**Mus musculus Mrpl33, Large ribosomal subunit protein bL33m**

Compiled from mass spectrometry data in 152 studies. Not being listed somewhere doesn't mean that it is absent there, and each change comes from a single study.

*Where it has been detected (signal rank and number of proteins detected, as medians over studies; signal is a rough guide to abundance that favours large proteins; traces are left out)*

pancreatic cancer organoids  #560 of 5100 (1 study)
intestinal crypts  #830 of 4100 (1 study)
hepatoma cells  #1700 of 8600 (1 study)
neural progenitor cells  #1500 of 6300 (1 study)
spinal cord neural stem cells  #1700 of 5400 (1 study)
adipose tissue  #2000 of 6500 (1 study)
cultured microglia  #2100 of 7000 (1 study)
BV-2 cells  #2100 of 7100 (2 studies, 1200 to 3000)
spinal cord stem cell cultures  #1900 of 4900 (1 study)
immortalized bone marrow-derived macrophages  #2000 of 5100 (3 studies, 2000 to 3100)
GT1-7 cells  #1900 of 4200 (1 study)
Y1 cells  #1800 of 3400 (1 study)
cardiomyocytes  #2400 of 5800 (2 studies, 1800 to 3000)
hepatocytes  #2100 of 4200 (2 studies, 1100 to 3000)
soleus muscle  #2300 of 5000 (3 studies, 1700 to 2800)
heart  #2400 of 4900 (10 studies, middle half 1700 to 3200)
small cell lung cancer cells  #2600 of 5700 (1 study)
pancreatic cancer cells  #2900 of 7100 (1 study)
brown adipose tissue  #2700 of 6000 (5 studies, 1700 to 3100)
liver-recruited macrophages  #2400 of 4600 (1 study)
colon  #3500 of 8800 (3 studies, 3000 to 4700)
heart infarct border zone  #2000 of 2900 (1 study)
gastrocnemius muscle  #2500 of 4300 (2 studies, 1600 to 3400)
left ventricle  #2700 of 5100 (2 studies, 2100 to 3300)
embryonic fibroblasts  #3200 of 6900 (7 studies, 1200 to 4600)
quadriceps muscle  #2600 of 4700 (2 studies, 1900 to 3400)
pluripotent stem cells  #3200 of 7000 (1 study)
osteoclasts  #2300 of 3500 (1 study)
kidney  #3200 of 6700 (8 studies, middle half 2400 to 3600)
Hoxb8-derived macrophages  #2800 of 5100 (2 studies, 2700 to 3000)
embryonic stem cells  #3200 of 6200 (10 studies, middle half 2300 to 4200)
CD4+ T cells  #3300 of 6700 (4 studies, 2600 to 4600)
glomerulus  #3500 of 7400 (2 studies, 3200 to 3700)
Hoxb8 progenitor cells  #2800 of 4800 (1 study)
MIN6 cells  #3700 of 8300 (1 study)
hippocampal neurons  #3600 of 8000 (1 study)
primary myoblasts  #3000 of 5000 (2 studies, 2400 to 3600)
J774A.1 cells  #3200 of 5900 (1 study)
Th2 cells  #3600 of 7100 (1 study)
spleen  #3700 of 7600 (2 studies, 1700 to 5700)
primary neurons  #4100 of 9200 (1 study)
cancer-associated fibroblasts  #3200 of 5500 (1 study)
mIMCD-3 cells  #2900 of 4700 (1 study)
heart left ventricle  #2800 of 4200 (1 study)
kidney medullary cells  #2800 of 4200 (1 study)
liver  #3400 of 6200 (21 studies, middle half 2800 to 3800)
Neuro-2a cells  #3700 of 7200 (2 studies, 3700 to 3800)
cultured hippocampal neurons  #3000 of 4400 (1 study)
Ba/F3 cells  #3100 of 4900 (1 study)
prefrontal cortex  #3600 of 6400 (1 study)
intestinal organoids  #3100 of 4600 (1 study)
T cells  #3700 of 6800 (2 studies, 3500 to 4000)
RAW264.7 cells  #3600 of 6200 (1 study)
intestinal epithelial cells  #3900 of 7300 (1 study)
cerebral cortex  #4400 of 8600 (1 study)
LM3 cells  #3600 of 5800 (1 study)
IMG microglial cells  #4200 of 7700 (2 studies, 3600 to 4800)
MutuDC cells  #3500 of 5200 (1 study)
LLC cells  #3600 of 5500 (1 study)
hypothalamus  #3900 of 6300 (1 study)
bone marrow-derived macrophages  #3900 of 6100 (1 study)
spermatogonia  #4200 of 7300 (1 study)
spinal cord macrophages  #4600 of 8400 (1 study)
blood progenitor cells  #4700 of 8300 (1 study)
cytotoxic T cells  #4100 of 6300 (2 studies, 3900 to 4300)
diaphragm  #4100 of 6100 (1 study)
CD8+ T cells  #4400 of 6800 (8 studies, middle half 3600 to 4500)
cortical neurons  #4200 of 6000 (1 study)
brain  #5100 of 8900 (4 studies, 3800 to 5900)
subcutaneous adipose tissue  #5200 of 8700 (1 study)
visceral adipose tissue  #5300 of 8700 (1 study)
NIH-3T3 cells  #4700 of 6800 (1 study)
embryo head  #5000 of 7400 (1 study)
spermatocytes  #4900 of 7000 (1 study)
pancreas  #5300 of 7900 (1 study)
intestine  #5300 of 8000 (1 study)
Hepa 1-6 cells  #5400 of 7800 (1 study)

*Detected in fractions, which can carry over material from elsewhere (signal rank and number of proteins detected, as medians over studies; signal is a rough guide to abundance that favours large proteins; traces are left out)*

heart, mitochondria  #330 of 1300 (1 study)
GT1-7 cells, mitochondria  #780 of 3400 (1 study)
mesothelial cells, membranes  #1200 of 6000 (1 study)
brown adipocytes, mitochondria  #880 of 3200 (1 study)
small intestinal epithelial cells, membranes  #1600 of 6400 (1 study)
kidney, nuclear extract  #1900 of 7200 (1 study)

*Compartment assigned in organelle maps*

mitochondrion  liver, E14TG2a cells

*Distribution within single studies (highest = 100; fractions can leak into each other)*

BV-2 cells 100, cultured microglia 30, microglia 12
kidney 100, liver 89, brain 47

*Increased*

LPS + IL-4 stimulation vs naive [primary B cells from mouse lymph nodes, activated in culture]: 1.9x (n=3)
anti-IgM (40 h) vs naive [B cells purified from lymph nodes of adult C57BL/6 mice]: 3x (n=3)
anti-IgM + anti-CD40 (40 h) vs naive [B cells purified from lymph nodes of adult C57BL/6 mice]: 2.1x (n=3)
anti-IgM + anti-CD40 + IL-4 (40 h) vs naive [B cells purified from lymph nodes of adult C57BL/6 mice]: 2.4x (n=3)
CD3/CD28 activation for 48 h vs non-stimulated, empty vector [primary CD4+ T cells from mice transduced with an empty vector]: 1.7x (n=4)
CD3/CD28 stimulation for 48 h vs not stimulated, Foxk1 knockout [CD8+ T cells from wild-type mice]: 2.5x (n=4)
Lonp1 siRNA knockdown (48 h) vs non-targeting siRNA [immortalized mouse embryonic fibroblasts]: 2.1x (n=3)
Clpp knockout plus Lonp1 knockdown vs control [immortalized mouse embryonic fibroblasts]: 1.6x (n=3)
epiblast-like stem cells (72 h) vs 2iL ground state [mouse E14Tg2a embryonic stem cells]: 1.7x (n=3)
2iL to serum/LIF for 3 days vs 2iL [mouse E14Tg2a embryonic stem cells]: 1.8x (n=3)
Lrpprc knockout vs control [Percoll-purified mitochondria from hearts of mice]: 2.1x (n=3)
liver-specific Lonp1 knockout vs wild type [liver of mice]: 3.3x (n=3)
HCC recurrence vs no recurrence [distant normal liver tissue of mice with hepatocellular carcinoma]: 1.8x (n=7)
cold (5 °C) vs thermoneutral (30 °C), 3 weeks [subcutaneous white adipose tissue of male C57BL/6J mice]: 4x (n=5)

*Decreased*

Myc knockout vs control [splenic follicular B cells from mice, sorted and activated in culture with anti-IgM and IL-4 for 24 h]: 2x (n=3)
Usp30 knockout vs wild type, both restimulated with anti-CD3 for 4.5 h [in vitro activated cytotoxic T lymphocytes from mouse, maintained in IL-2]: 7.3x (n=4)
Usp30 knockout vs wild type, both restimulated with anti-CD3 for 4.5 h plus cycloheximide [in vitro activated cytotoxic T lymphocytes from mouse, maintained in IL-2]: 21x (n=4)
Ssbp1 knockout vs control [ultrapure mitochondria isolated from hearts of 17-week-old mice]: 2.4x (n=5)
Polrmt knockout vs control [Percoll-purified mitochondria from hearts of mice]: 4.2x (n=9)
Twnk knockout vs control [Percoll-purified mitochondria from hearts of mice]: quantified only in Twnk control (n=3)
day 4 neutrophils vs day 0 progenitors, control cells [neutrophils differentiated from mouse Hoxb8 cells for 4 days vs mouse Hoxb8 cell-derived progenitors, before differentiation]: quantified only in d0 control (n=3)
IMT vs vehicle, both on a chow diet [liver tissue of adult male C57BL/6N mice on a chow diet]: 7.7x (n=3)
IMT vs vehicle, both on a high-fat diet [liver tissue of adult male C57BL/6N mice on a high-fat diet]: 4x (n=3)
IMT vs vehicle, both on a chow diet [ultrapure mitochondria isolated from liver of adult male C57BL/6N mice on a chow diet]: 4.1x (n=3)
IMT vs vehicle, both on a high-fat diet [ultrapure mitochondria isolated from liver of adult male C57BL/6N mice on a high-fat diet]: 6.8x (n=3)
CAG-TFAM overexpression vs control [skeletal muscle of C57BL/6N mice]: 3.7x (n=4)
8 weeks vs 4 weeks of age [spleen of C57BL/6J mice]: 1.8x (n=10)

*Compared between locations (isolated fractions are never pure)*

kidney vs brain [Mus musculus]: 2.1x higher (n=2)
kidney vs liver, ZT4 [Mus musculus nuclear extract]: 1.9x higher (n=3)
liver vs brain [Mus musculus]: 1.9x higher (n=2)
lung vs kidney [Mus musculus]: quantified only in kidney (n=3)